Protein content of single human HEK293 cells digested in different reaction volumes (rows 1–365 of 3658)

Single HEK293 cells, a human embryonic kidney line, were sorted by flow cytometry into 384-well plates. They were lysed and digested in one step in volumes of 200, 300 or 500 nL, then analysed by label-free mass spectrometry. All volumes are combined here.

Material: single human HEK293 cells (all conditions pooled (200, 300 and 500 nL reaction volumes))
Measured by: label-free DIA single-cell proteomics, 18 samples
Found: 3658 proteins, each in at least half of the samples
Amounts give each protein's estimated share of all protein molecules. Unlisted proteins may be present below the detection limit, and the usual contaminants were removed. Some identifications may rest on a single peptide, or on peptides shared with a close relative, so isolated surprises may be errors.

H4C1: 140000 ppm, found in 17 of 18; H2AC6: 55000 ppm, found in 14 of 18; TXN: 15000 ppm; PPIA: 14000 ppm, found in 14 of 18; H1-2: 13000 ppm, found in 11 of 18; ENO1: 9400 ppm; GAPDH: 8900 ppm, found in 16 of 18; NPM1: 8600 ppm; PRDX1: 8500 ppm; RPS25: 8200 ppm; HSPE1: 8200 ppm, found in 15 of 18; HMGN2: 7900 ppm; RPLP2: 7900 ppm; EEF1A1: 7800 ppm, found in 12 of 18; PFN1: 7400 ppm, found in 16 of 18; RPL38: 7200 ppm; HNRNPA2B1: 7000 ppm, found in 15 of 18; CKB: 6900 ppm, found in 15 of 18; RPL13: 6600 ppm, found in 14 of 18; RPL22: 6200 ppm, found in 17 of 18; LDHA: 5800 ppm, found in 17 of 18; YWHAB: 5600 ppm; RPS16: 5600 ppm; RPL27A: 5500 ppm; RAN: 5400 ppm, found in 17 of 18; RPS9: 5100 ppm, found in 12 of 18; RPL18: 4700 ppm; YWHAE: 4700 ppm, found in 14 of 18; RPL34: 4600 ppm; CFL1: 4500 ppm.
HNRNPA1: 4400 ppm, found in 11 of 18; TMSB10: 4400 ppm, found in 15 of 18; RPL35: 4300 ppm; LDHB: 4200 ppm, found in 12 of 18; TAGLN2: 4000 ppm; RPL10A: 3900 ppm, found in 14 of 18; EIF5A: 3700 ppm; TUBB4B: 3700 ppm, found in 11 of 18; EIF4A1: 3600 ppm, found in 14 of 18; RPL27: 3600 ppm; RPS3: 3400 ppm, found in 14 of 18; PPIB: 3400 ppm, found in 16 of 18; RPS13: 3300 ppm, found in 16 of 18; RPS20: 3300 ppm, found in 13 of 18; RPL7: 3200 ppm, found in 17 of 18; RPS19: 3100 ppm, found in 17 of 18; RPS4X: 3000 ppm, found in 15 of 18; PGK1: 3000 ppm, found in 15 of 18; NME1: 3000 ppm; RPS6: 3000 ppm, found in 12 of 18; PRDX6: 2900 ppm, found in 16 of 18; RPL6: 2900 ppm, found in 12 of 18; HMGN1: 2800 ppm, found in 16 of 18; RPS15: 2800 ppm, found in 17 of 18; RPSA: 2800 ppm, found in 15 of 18; SET: 2700 ppm, found in 16 of 18; RPL23A: 2700 ppm, found in 14 of 18; RPL14: 2700 ppm, found in 14 of 18; HSP90AA1: 2600 ppm, found in 13 of 18; ARF1: 2600 ppm, found in 16 of 18.
ALDOA: 2600 ppm, found in 12 of 18; SRSF3: 2600 ppm; PHGDH: 2600 ppm, found in 17 of 18; RPL8: 2600 ppm, found in 15 of 18; RPL35A: 2600 ppm; SUMO2: 2500 ppm; RPL7A: 2400 ppm, found in 11 of 18; RPL28: 2300 ppm, found in 17 of 18; YWHAZ: 2200 ppm, found in 12 of 18; SNRPD3: 2200 ppm; RPL15: 2200 ppm, found in 17 of 18; CYCS: 2200 ppm; TBCA: 2100 ppm, found in 14 of 18; TUBB: 2100 ppm; RPL36A: 2100 ppm; RPL12: 2100 ppm; RPS27: 2100 ppm; ANP32A: 2100 ppm, found in 17 of 18; HSPD1: 2100 ppm, found in 10 of 18; TMA7: 2100 ppm; SERBP1: 1900 ppm, found in 13 of 18; RPL26: 1900 ppm, found in 10 of 18; CSTB: 1900 ppm, found in 17 of 18; RPS18: 1800 ppm; RPS28: 1800 ppm, found in 17 of 18; PTBP1: 1800 ppm, found in 14 of 18; PA2G4: 1800 ppm; GLO1: 1800 ppm; RPL13A: 1800 ppm, found in 17 of 18; RPS14: 1800 ppm.
PCNA: 1700 ppm, found in 16 of 18; ATP5F1B: 1700 ppm, found in 14 of 18; STMN1: 1700 ppm, found in 11 of 18; FAU: 1700 ppm; PHB1: 1700 ppm, found in 13 of 18; SRSF7: 1700 ppm; YBX3: 1700 ppm; RPS8: 1700 ppm, found in 9 of 18; RPL23: 1700 ppm; CACYBP: 1700 ppm, found in 15 of 18; PDIA3: 1700 ppm, found in 17 of 18; BANF1: 1600 ppm, found in 17 of 18; RPL9: 1600 ppm, found in 17 of 18; RPL17: 1600 ppm, found in 13 of 18; RPS11: 1600 ppm, found in 14 of 18; EEF2: 1600 ppm, found in 12 of 18; DDX39A: 1600 ppm; RPL11: 1600 ppm; VDAC1: 1500 ppm; RPL31: 1500 ppm, found in 17 of 18; RPS3A: 1500 ppm, found in 17 of 18; RPL4: 1500 ppm, found in 11 of 18; RPL36: 1400 ppm, found in 17 of 18; SNRPD1: 1400 ppm, found in 14 of 18; SUB1: 1400 ppm, found in 9 of 18; RPL30: 1300 ppm; AK2: 1300 ppm; COX5B: 1300 ppm; HSP90B1: 1300 ppm, found in 11 of 18; BLVRA: 1200 ppm.
NEDD8: 1200 ppm, found in 14 of 18; CCT8: 1200 ppm, found in 11 of 18; HNRNPM: 1200 ppm, found in 16 of 18; CCT5: 1200 ppm, found in 14 of 18; ST13: 1200 ppm, found in 13 of 18; RAB7A: 1200 ppm, found in 16 of 18; PAICS: 1200 ppm; SNRPE: 1200 ppm, found in 14 of 18; TCP1: 1100 ppm, found in 16 of 18; EEF1B2: 1100 ppm; GSTP1: 1100 ppm, found in 16 of 18; RAP1B: 1100 ppm; NUDC: 1100 ppm, found in 14 of 18; RPS12: 1100 ppm; FBL: 1100 ppm; ERH: 1100 ppm, found in 16 of 18; STIP1: 1100 ppm, found in 9 of 18; IMPDH2: 1100 ppm, found in 16 of 18; RAB1A: 1100 ppm; RUVBL1: 1000 ppm, found in 17 of 18; COX4I1: 1000 ppm; RPL24: 1000 ppm, found in 9 of 18; SRSF1: 1000 ppm, found in 17 of 18; MDH2: 1000 ppm, found in 9 of 18; PRDX3: 1000 ppm, found in 11 of 18; PHB2: 1000 ppm; RPL3: 1000 ppm, found in 10 of 18; CA2: 990 ppm, found in 9 of 18; RPLP0: 990 ppm, found in 12 of 18; FKBP1A: 990 ppm, found in 14 of 18.
ATG3: 980 ppm; SNRPD2: 980 ppm, found in 13 of 18; RBBP4: 980 ppm, found in 14 of 18; MACROH2A1: 970 ppm; MARCKSL1: 970 ppm, found in 16 of 18; COX6C: 960 ppm; EEF1D: 960 ppm, found in 12 of 18; RPL32: 950 ppm, found in 15 of 18; HMGB1: 940 ppm; GDI2: 930 ppm, found in 16 of 18; FABP5: 930 ppm; EIF4H: 930 ppm, found in 17 of 18; UBE2M: 930 ppm; PTGES3: 930 ppm, found in 17 of 18; PDIA6: 930 ppm, found in 13 of 18; ANXA5: 920 ppm, found in 14 of 18; PABPC1: 910 ppm, found in 13 of 18; VDAC2: 890 ppm, found in 13 of 18; DDX17: 890 ppm, found in 11 of 18; RPS21: 890 ppm; CCT4: 890 ppm; AHCY: 890 ppm; CIRBP: 880 ppm; TUFM: 870 ppm, found in 15 of 18; LRRC59: 860 ppm, found in 17 of 18; HNRNPAB: 850 ppm, found in 13 of 18; RPS23: 840 ppm; PTBP3: 840 ppm, found in 15 of 18; MIF: 830 ppm; HSPA9: 820 ppm, found in 11 of 18.
P4HB: 810 ppm, found in 17 of 18; YARS1: 800 ppm; PPA1: 790 ppm; RBM8A: 790 ppm; ELAVL1: 790 ppm; TPM4: 790 ppm, found in 17 of 18; MDH1: 780 ppm, found in 16 of 18; RPL5: 780 ppm, found in 12 of 18; PRDX2: 780 ppm, found in 17 of 18; FKBP4: 780 ppm, found in 17 of 18; UBE2N: 760 ppm; H2AX: 760 ppm, found in 14 of 18; RPL21: 760 ppm, found in 11 of 18; PGRMC1: 760 ppm; UQCRFS1: 750 ppm, found in 13 of 18; RUVBL2: 750 ppm, found in 17 of 18; H1-4: 740 ppm, found in 12 of 18; PSAT1: 740 ppm, found in 17 of 18; SYNCRIP: 740 ppm, found in 15 of 18; ATP5F1C: 740 ppm; MTHFD1: 730 ppm, found in 16 of 18; SRM: 720 ppm; DDX21: 720 ppm, found in 12 of 18; SRSF4: 720 ppm, found in 17 of 18; PDAP1: 720 ppm; SFPQ: 720 ppm, found in 10 of 18; PEBP1: 710 ppm, found in 16 of 18; UFM1: 700 ppm; TPT1: 700 ppm; TALDO1: 700 ppm, found in 13 of 18.
YWHAQ: 700 ppm, found in 14 of 18; DCTPP1: 690 ppm; DDX39B: 670 ppm; CBX3: 670 ppm; U2AF2: 660 ppm, found in 17 of 18; SSB: 660 ppm, found in 12 of 18; ERP29: 660 ppm; HNRNPH1: 650 ppm; ILF3: 650 ppm, found in 17 of 18; RPS2: 640 ppm, found in 17 of 18; RSL1D1: 640 ppm, found in 14 of 18; UBE2L3: 630 ppm; PIN4: 630 ppm, found in 17 of 18; KHDRBS1: 620 ppm; ALYREF: 620 ppm; NSFL1C: 610 ppm, found in 16 of 18; HPRT1: 600 ppm, found in 16 of 18; PRKCSH: 600 ppm, found in 15 of 18; APRT: 600 ppm; AMOT: 600 ppm, found in 14 of 18; ACAT1: 590 ppm, found in 16 of 18; BSG: 590 ppm; STOML2: 580 ppm; HSPA2: 580 ppm, found in 14 of 18; FSCN1: 580 ppm, found in 14 of 18; MARCKS: 580 ppm; PCBP2: 580 ppm, found in 13 of 18; RCC1: 580 ppm; ACTBL2: 580 ppm; PRPF19: 580 ppm.
MYL6: 570 ppm, found in 16 of 18; DNAJC8: 570 ppm, found in 13 of 18; AKR1B1: 570 ppm, found in 17 of 18; PFDN6: 570 ppm, found in 17 of 18; RBM3: 570 ppm; RBMX: 560 ppm, found in 11 of 18; EIF3I: 560 ppm; CD99: 560 ppm; RBBP7: 560 ppm; EIF1B: 560 ppm, found in 14 of 18; NDUFA4: 560 ppm; SUMO1: 560 ppm, found in 17 of 18; PGD: 560 ppm; HMGB3: 550 ppm; PPP2R2A: 550 ppm, found in 17 of 18; TPM3: 550 ppm, found in 17 of 18; PSME3: 550 ppm; TXNDC17: 550 ppm; ATIC: 540 ppm, found in 17 of 18; ARHGDIA: 540 ppm, found in 16 of 18; ATP5PD: 540 ppm; RAB5A: 540 ppm, found in 17 of 18; G3BP1: 540 ppm, found in 16 of 18; IGF2BP1: 530 ppm, found in 14 of 18; HNRNPA3: 530 ppm, found in 12 of 18; RAD23A: 530 ppm; TMED10: 530 ppm; SLC25A3: 530 ppm; GLRX3: 530 ppm, found in 16 of 18; NAA50: 530 ppm.
ELOB: 520 ppm, found in 15 of 18; RPL37: 520 ppm; PNP: 520 ppm, found in 16 of 18; RANBP1: 520 ppm, found in 10 of 18; EIF3F: 510 ppm, found in 16 of 18; MAPRE1: 510 ppm, found in 17 of 18; KPNA2: 510 ppm; SNRPB2: 500 ppm; PSMA7: 500 ppm, found in 15 of 18; PFDN1: 490 ppm; RCC2: 490 ppm; MRPL12: 490 ppm, found in 14 of 18; CYB5R3: 490 ppm, found in 14 of 18; SNU13: 490 ppm; SFXN1: 490 ppm; EIF3G: 490 ppm; SF3B6: 480 ppm; FDPS: 480 ppm; ATP5MK: 480 ppm; YWHAH: 480 ppm, found in 15 of 18; VCP: 480 ppm, found in 11 of 18; OLA1: 470 ppm, found in 14 of 18; BCAP31: 470 ppm, found in 14 of 18; TMEM109: 470 ppm; ARPC4: 470 ppm, found in 16 of 18; APEX1: 470 ppm, found in 17 of 18; SNRPA1: 460 ppm, found in 11 of 18; HNRNPL: 460 ppm, found in 14 of 18; PLS3: 460 ppm, found in 11 of 18; RACK1: 460 ppm.
ETFB: 460 ppm, found in 16 of 18; PDIA4: 460 ppm, found in 11 of 18; RPN1: 450 ppm, found in 14 of 18; RALY: 450 ppm, found in 17 of 18; UBE2V2: 450 ppm, found in 17 of 18; RCN1: 450 ppm, found in 17 of 18; HNRNPD: 450 ppm, found in 11 of 18; SRSF9: 450 ppm, found in 16 of 18; ATP5PO: 450 ppm, found in 13 of 18; RPL36AL: 440 ppm; CALU: 440 ppm, found in 14 of 18; SNRPA: 440 ppm; ARL1: 440 ppm; MATR3: 440 ppm, found in 13 of 18; SRI: 440 ppm; UBA1: 440 ppm, found in 13 of 18; SLIRP: 440 ppm; CNIH4: 430 ppm; PRDX5: 430 ppm; TRIR: 430 ppm, found in 17 of 18; SNRPF: 430 ppm, found in 16 of 18; ATP5F1D: 420 ppm; ATP5MG: 420 ppm; SEC61B: 420 ppm; API5: 420 ppm, found in 15 of 18; ADSS2: 420 ppm, found in 16 of 18; COPZ1: 420 ppm; JPT1: 420 ppm; NDUFA13: 410 ppm; NAP1L4: 410 ppm, found in 16 of 18.
SARNP: 410 ppm, found in 15 of 18; UCHL1: 400 ppm; RPS15A: 400 ppm, found in 13 of 18; SRSF2: 400 ppm, found in 13 of 18; CAPZA1: 400 ppm, found in 14 of 18; COTL1: 400 ppm; MAGOHB: 400 ppm, found in 14 of 18; FKBP2: 400 ppm; ALDH9A1: 400 ppm, found in 14 of 18; RPL18A: 400 ppm, found in 17 of 18; GGCT: 400 ppm; PAFAH1B2: 400 ppm; PFN2: 390 ppm; S100A9: 390 ppm, found in 17 of 18; SSR1: 390 ppm, found in 17 of 18; VDAC3: 390 ppm, found in 12 of 18; TRIM28: 390 ppm, found in 11 of 18; TMED9: 390 ppm; C1QBP: 390 ppm, found in 12 of 18; PGM1: 390 ppm, found in 16 of 18; GLUD1: 390 ppm, found in 15 of 18; CCDC124: 390 ppm; EMD: 390 ppm; SRP9: 380 ppm; BUB3: 380 ppm, found in 17 of 18; PITPNB: 380 ppm; ATP5PB: 380 ppm, found in 17 of 18; U2AF1: 370 ppm; RAB11B: 370 ppm, found in 9 of 18; DBI: 370 ppm, found in 17 of 18.
CAPRIN1: 370 ppm, found in 17 of 18; BTF3: 370 ppm, found in 15 of 18; HDGF: 370 ppm, found in 11 of 18; PARK7: 360 ppm, found in 11 of 18; RTCB: 360 ppm.

Histone H4 stands well above everything else, and linker histone H1.2 is also near the top, so chromatin proteins dominate the signal from a single cell. Below them come glycolytic enzymes (alpha-enolase, GAPDH, lactate dehydrogenase A, phosphoglycerate kinase 1), 14-3-3 proteins and a broad set of ribosomal proteins.